== Rattus norvegicus Serpina1 (Alpha-1-antiproteinase) [P17475] ==

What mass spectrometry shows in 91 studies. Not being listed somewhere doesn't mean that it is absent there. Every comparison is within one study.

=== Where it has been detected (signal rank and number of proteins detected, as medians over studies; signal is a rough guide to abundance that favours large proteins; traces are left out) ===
cerebrospinal fluid  #16 of 730 (2 studies, 8 to 24)
intestinal fluid  #16 of 480 (1 study)
right atrium  #63 of 5700 (1 study)
lung  #65 of 5100 (3 studies, 36 to 300)
left atrium  #69 of 5600 (1 study)
blood plasma  #18 of 230 (3 studies, 4 to 21)
neurointermediate lobe of pituitary  #110 of 7400 (2 studies, 90 to 130)
submandibular gland  #100 of 4700 (1 study)
testis  #95 of 3000 (4 studies, 44 to 470)
urine  #76 of 1900 (1 study)
left ventricle  #130 of 5400 (1 study)
skin  #50 of 780 (1 study)
cochlea  #95 of 2000 (1 study)
right ventricle  #140 of 3200 (2 studies, 120 to 150)
heart left ventricle  #160 of 3000 (6 studies, 91 to 270)
blood  #110 of 1400 (1 study)
heart  #150 of 2100 (13 studies, middle half 130 to 250)
saliva  #61 of 360 (1 study)
bronchoalveolar lavage fluid  #120 of 1100 (1 study)
heart ventricle  #200 of 2100 (1 study)
kidney  #280 of 4000 (6 studies, 190 to 990)
cerebellum molecular layer  #330 of 5100 (1 study)
skeletal muscle  #240 of 2600 (2 studies, 120 to 360)
trigeminal ganglion  #330 of 4800 (1 study)
muscle  #190 of 1400 (1 study)
cerebellar white matter  #360 of 4900 (1 study)
heart primordium  #490 of 7200 (1 study)
liver  #320 of 3000 (14 studies, middle half 200 to 360)
thymus  #370 of 3800 (1 study)
ovary  #310 of 2400 (1 study)
spleen  #330 of 2600 (1 study)
visual cortex  #310 of 1900 (1 study)
periodontal ligament  #100 of 190 (1 study)
gastrocnemius muscle  #150 of 400 (1 study)
prostate  #470 of 3900 (1 study)
primitive heart tube  #740 of 7100 (1 study)
plantaris muscle  #350 of 1100 (1 study)
liver microtissues  #320 of 880 (1 study)
lateral septum  #680 of 3800 (1 study)
glomerulus  #950 of 6200 (1 study)
frontal cortex  #1100 of 6700 (1 study)
brain  #750 of 3200 (9 studies, middle half 610 to 1400)
colon  #580 of 1800 (1 study)
medial prefrontal cortex  #970 of 4500 (1 study)
primary hepatocytes  #800 of 2200 (1 study)
kidney tubules  #1400 of 5900 (1 study)
spinal cord  #1400 of 5500 (4 studies, 340 to 3000)
hippocampus  #1500 of 4800 (7 studies, 850 to 5000)
medial amygdala  #1600 of 4500 (1 study)
biotube graft  #1100 of 1600 (1 study)
nucleus accumbens  #2300 of 5900 (2 studies, 2000 to 2600)
cerebral cortex  #2700 of 3900 (1 study)
cardiomyocytes  #3600 of 5500 (1 study)

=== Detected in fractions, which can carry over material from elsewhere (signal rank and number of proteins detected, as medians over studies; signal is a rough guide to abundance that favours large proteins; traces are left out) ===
urine, extracellular vesicles  #6 of 410 (1 study)
primary hepatocytes, culture medium  #16 of 720 (1 study)
blood plasma, depleted of abundant proteins  #21 of 270 (3 studies, 6 to 34)
BxPC-3 cells, extracellular vesicles (Homo sapiens with Rattus norvegicus)  #88 of 960 (1 study)
liver, microsomes  #420 of 5400 (1 study)
right ventricle, mitochondria  #290 of 2500 (1 study)

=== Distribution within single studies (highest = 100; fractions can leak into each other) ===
heart 100, lung 69, skeletal muscle 64, testis 62, down to brain 6
lung 100, skeletal muscle 24, kidney 16, testis 16
testis 100, kidney 58, liver 55, brain 23

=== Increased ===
Walker 256 tumour-bearing vs healthy control, both sedentary, in blood serum of adult rats: 4.6× (n=5)
trained Walker 256 tumour-bearing vs healthy sedentary control, in blood serum of adult rats: 3.9× (n=5)
0.5 mg/m3 NM-403 MWCNT inhalation vs unexposed, 3 days after exposure, in bronchoalveolar lavage fluid of adult female Sprague Dawley rats: 30× (n=3)
1.5 mg/m3 NM-401 MWCNT vs unexposed, 30 days after exposure, in bronchoalveolar lavage fluid of adult female Sprague Dawley rats: 48× (n=2)
MCAO with 1 day reperfusion vs sham, in right cerebral cortex of adult rats: 4.8× (n=4)
MCAO with 7 days reperfusion vs sham, in right cerebral cortex of adult rats: 2.1× (n=4)
4 h after 13.5 min ischemia-reperfusion vs early time point, without preconditioning, in left ventricular myocardium of adult male Sprague-Dawley rats: 2.2× (n=8)
pregnancy (day 18 of gestation) vs non-pregnant, in liver of adult female Wistar rats: 1.8× (n=7)
3 h after oleic acid vs before treatment, in lung tissue of rats: 4.7× (n=3)
6 h after oleic acid vs before treatment, in lung tissue of rats: 4.8× (n=3)
24 h after oleic acid vs before treatment, in lung tissue of rats: 3.2× (n=3)
cryoapplication spinal cord injury site vs intact (15 h), in spinal cord of adult Sprague-Dawley rats: 8.5× (n=2)

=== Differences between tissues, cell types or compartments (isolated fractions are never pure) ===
brain vs liver, in Rattus norvegicus: 2.7× lower (n=3)
defect callus with scaffold vs contralateral bone, diabetic rats, 21 days, in femoral bone tissue of rats: 1.5× higher (n=4)
kidney vs lung, in Rattus norvegicus: 2.6× lower (n=8, technical repeats)
tubules vs glomeruli, after ex vivo perifusion, in Rattus norvegicus: 1.7× lower (n=3)
liver vs brain, in Rattus norvegicus: 3.8× higher (n=8, technical repeats)
lung vs kidney, in Rattus norvegicus: 5.9× higher (n=4)
leg muscle vs kidney, in Rattus norvegicus: 1.6× higher (n=4)